== paa-3 (Protein cft1), Neurospora crassa ==

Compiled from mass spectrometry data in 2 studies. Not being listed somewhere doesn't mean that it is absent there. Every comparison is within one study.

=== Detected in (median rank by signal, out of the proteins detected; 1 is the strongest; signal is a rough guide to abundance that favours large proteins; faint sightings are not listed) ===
- conidia — #1600 of 3600 (1 study)
- cultured cells — #1900 of 3600 (1 study)
- mycelium — #2100 of 3600 (1 study)